ilvE Branched-chain-amino-acid aminotransferase in Yersinia pestis

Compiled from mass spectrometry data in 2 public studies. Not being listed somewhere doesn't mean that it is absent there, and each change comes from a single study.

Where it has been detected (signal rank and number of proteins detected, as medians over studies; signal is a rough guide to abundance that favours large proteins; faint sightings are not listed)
- flea proventriculus (Yersinia pestis with Xenopsylla cheopis); rank 570 of 1300 (1 study)
- cultured cells; rank 710 of 1600 (1 study)

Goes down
- hdfR deletion vs wild type, grown at 37 °C [Yersinia pestis KIM10+ grown in LB broth at 37 °C to mid-exponential phase]: 1.8x (n=5)